## Arabidopsis thaliana Thioredoxin-like fold domain-containing protein MRL7L, chloroplastic (MRL7L)

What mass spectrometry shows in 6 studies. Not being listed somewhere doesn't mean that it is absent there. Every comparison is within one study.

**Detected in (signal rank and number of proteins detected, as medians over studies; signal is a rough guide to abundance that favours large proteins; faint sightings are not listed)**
whole plant: #3500 of 8500 (2 studies, 3100 to 3900)
seedling: #3800 of 6000 (2 studies, 3800 to 3900)

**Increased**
clpc1 mutant vs wild type, in seedlings of Arabidopsis thaliana Col-0: 3.3× (n=3)
gun1-101 clpc1 double mutant (20 days) vs wild type (11 days), in seedlings of Arabidopsis thaliana Col-0: 3.5× (n=3)
150 mM NaCl for 2 days vs untreated, in Col-0, in seedlings of Arabidopsis thaliana Col-0: quantified only in Col-0 salt (n=3)

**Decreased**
nitrogen starvation vs control with nitrogen, in Arabidopsis thaliana Col-0 plants: 13× (n=4)
carbon starvation vs control with carbon, in atg5 knockout, in Arabidopsis thaliana plants: quantified only in atg5 control (n=4)
nitrogen starvation vs control with nitrogen, in atg7 knockout, in Arabidopsis thaliana plants: quantified only in atg7 control (n=4)